## Proteins in cholinergic drug-induced saliva of partially fed Ixodes ricinus females

Female castor bean ticks (Ixodes ricinus) were fed on mice for five days, then injected with cholinergic agonists such as acetylcholine, muscarine, pilocarpine or methacholine, sometimes after a muscarinic antagonist, to trigger salivation. The secreted saliva was collected from the mouthparts with a capillary. Tick saliva is a mix of salivary gland secretions that dampen host clotting, inflammation and immunity, and because the tick is feeding it can also carry host blood proteins.

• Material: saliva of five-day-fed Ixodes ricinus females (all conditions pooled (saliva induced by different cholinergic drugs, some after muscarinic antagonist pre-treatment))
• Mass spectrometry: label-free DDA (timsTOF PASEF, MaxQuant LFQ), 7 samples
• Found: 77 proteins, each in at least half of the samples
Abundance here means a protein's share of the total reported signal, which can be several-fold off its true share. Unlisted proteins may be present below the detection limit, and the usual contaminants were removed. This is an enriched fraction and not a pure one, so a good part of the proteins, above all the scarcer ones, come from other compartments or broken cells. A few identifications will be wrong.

rank,gene_or_accession,protein_name,organism,share (ppm),found_in
1,A0A0K8RNV1,Putative til domain protein,Ixodes ricinus,220000,7/7
2,V5H5D1,Putative secreted protein,Ixodes ricinus,130000,7/7
3,V5HHS9,Btsp,Ixodes ricinus,100000,7/7
4,V5GJN1,Putative vitellogenin-2,Ixodes ricinus,46000,7/7
5,A0A0K8RIZ7,Putative 8.9 kDa protein,Ixodes ricinus,40000,7/7
6,A0A0K8RCY8,Putative metalloprotease,Ixodes ricinus,32000,7/7
7,cp3,Hemelipoglyco-carrier protein CP3,Ixodes ricinus,28000,7/7
8,Q2XQV3,Ricinusin,Ixodes ricinus,26000,7/7
9,A0A6B0VFW3,Putative vitellogenin,Ixodes ricinus,21000,5/7
10,A0A0K8RCY2,Putative metalloprotease,Ixodes ricinus,15000,7/7
11,A0A0K8RBT6,Putative basic tail protein,Ixodes ricinus,12000,6/7
12,A0A0K8R9C4,Putative two thyropin domains protein,Ixodes ricinus,11000,7/7
13,A0A6B0VCE1,Putative metalloprotease 2,Ixodes ricinus,10000,7/7
14,A0A147BFL4,Putative tick salivary peptide group 1,Ixodes ricinus,8800,5/7
15,V5IFM6,Btsp,Ixodes ricinus,8400,6/7
16,V5ICZ5,Putative 8.9kda 37 8.9 kDa family,Ixodes ricinus,8300,7/7
17,A0A0K8RMJ2,Putative til domain protein,Ixodes ricinus,7000,7/7
18,A0A0K8R8U4,Putative secreted protein,Ixodes ricinus,6100,6/7
19,A0A0K8RK94,Tick salivary peptide group 1,Ixodes ricinus,5800,4/7
20,A0A0K8R8T8,Putative secreted protein,Ixodes ricinus,5700,4/7
21,A0A0K8R9J5,Putative salivary lipocalin,Ixodes ricinus,5700,6/7
22,A0A6B0U6Y4,Putative 8.9 kDa protein,Ixodes ricinus,5600,7/7
23,A0A0K8R2V9,Single domain-containing protein,Ixodes ricinus,4700,7/7
24,A0A147BG64,Secreted protein,Ixodes ricinus,4600,7/7
25,A0A131Y8T5,Putative microplusin,Ixodes ricinus,4600,7/7
26,A0A147BPB9,Putative til domain protein,Ixodes ricinus,4400,7/7
27,V5IBG5,Putative secreted protein,Ixodes ricinus,4200,6/7
28,metis2,Putative metalloprotease,Ixodes ricinus,4000,6/7
29,A0A0K8RAV8,Putative salivary cystatin,Ixodes ricinus,4000,6/7
30,V5HBQ6,Putative extracellular space,Ixodes ricinus,3700,7/7
31,V5HAZ7,Putative kazal-type serine protease inhibitor domain protein,Ixodes ricinus,3300,6/7
32,A0A6B0V072,Putative conserved secreted protein,Ixodes ricinus,3200,5/7
33,A0A8F3C463,AV422,Ixodes ricinus,3200,7/7
34,A0A0K8RP66,Putative metalloprotease,Ixodes ricinus,3100,6/7
35,A0A6B0UF47,Putative 8.9 kDa protein,Ixodes ricinus,3100,6/7
36,A0A0K8RDK1,Putative metalloprotease,Ixodes ricinus,3000,6/7
37,A0A6B0V2L2,Putative salivary lipocalin,Ixodes ricinus,2700,5/7
38,A0A0K8RHV4,Putative microplusin,Ixodes ricinus,2300,6/7
39,A0A0K8R3C7,Angiotensin-converting enzyme,Ixodes ricinus,2200,6/7
40,A0A6B0UF18,Putative 8.9 kDa protein,Ixodes ricinus,2000,5/7
41,A0A0K8RS01,Putative metalloprotease,Ixodes ricinus,1800,4/7
42,A0A6B0TT79,Putative salivary secreted peptide,Ixodes ricinus,1600,4/7
43,A0A090X9B3,Putative secreted protein,Ixodes ricinus,1600,5/7
44,A0A147BTZ8,Putative extracellular matrix protein slit,Ixodes ricinus,1600,6/7
45,Tf,Serotransferrin,Mus musculus,1500,6/7
46,Gapdh,Glyceraldehyde-3-phosphate dehydrogenase,Mus musculus,1500,5/7
47,A0A0K8RP95,Putative metalloprotease,Ixodes ricinus,1400,6/7
48,V5H0U9,Putative conserved secreted protein,Ixodes ricinus,1300,6/7
49,A0A0K8RB32,Putative metalloprotease,Ixodes ricinus,1300,4/7
50,A0A6B0VGF6,Putative vitellogenin-2,Ixodes ricinus,1300,5/7
51,Hbb-b2,Hemoglobin subunit beta-2,Mus musculus,1200,6/7
52,Stfa1,Stefin-1,Mus musculus,1200,5/7
53,V5IB70,Putative secreted protein,Ixodes ricinus,1100,6/7
54,A0A6B0VD48,Putative secreted metalloprotease,Ixodes ricinus,1100,5/7
55,V5HA90,Basic tail protein,Ixodes ricinus,1100,4/7
56,A0A131Y8L3,Putative chymotrypsin inhibitor,Ixodes ricinus,1100,5/7
57,lir11,Putative salivary lipocalin,Ixodes ricinus,1100,5/7
58,A0A131XVS6,Putative apolipophorin,Ixodes ricinus,1000,5/7
59,metis3,Metis3 protein,Ixodes ricinus,1000,4/7
60,A0A131XSV9,Putative tick ixodegrin,Ixodes ricinus,970,5/7
61,H3-3a/H3-5,Histone H3.3,Mus musculus,960,4/7
62,A0A090X8M8,Putative peroxinectin ixodes scapularis peroxinectin,Ixodes ricinus,950,5/7
63,A0A0K8RE04,Putative salivary lipocalin,Ixodes ricinus,910,4/7
64,Ltf,Lactotransferrin,Mus musculus,740,6/7
65,A0A0K8RHD9,PA107,Ixodes ricinus,720,5/7
66,V5ICJ5,Putative trypsin,Ixodes ricinus,650,6/7
67,Ppia,Peptidyl-prolyl cis-trans isomerase A,Mus musculus,640,4/7
68,A0A0K8R7V3,Putative salivary lipocalin,Ixodes ricinus,590,4/7
69,A0A0K8REN3,Putative metalloprotease,Ixodes ricinus,560,5/7
70,A0A0K8RB27,Putative metalloprotease,Ixodes ricinus,500,5/7
71,V5HG10,Putative tick kunitz 56,Ixodes ricinus,460,4/7
72,H1-3,Histone H1.3,Mus musculus,450,4/7
73,A0A0K8R7Q2,Putative lipocalin,Ixodes ricinus,450,4/7
74,A0A6B0U5K2,Putative 8.9 kDa protein,Ixodes ricinus,450,4/7
75,B8R3M2,Alpha-2-macroglobiln splicing variant 1,Ixodes ricinus,370,4/7
76,Hpx,Hemopexin,Mus musculus,360,4/7
77,V5H340,Putative vitellogenin-1,Ixodes ricinus,320,4/7

The tick proteins, led by a TIL-domain protein, include typical salivary families: TIL-domain proteins, basic tail secreted proteins, 8.9 kDa proteins, metalloproteases, lipocalins, cystatin, Kunitz and Kazal protease inhibitors, and antimicrobial peptides such as microplusin and ricinusin. The vitellogenins and the carrier protein CP3 are best known as tick haemolymph proteins, so some haemolymph may contribute to drug-induced saliva. Values are shares of the total protein signal in saliva pooled across all drug treatments, not absolute amounts. The replicates are technical repeats of the same pooled material, not separate ticks.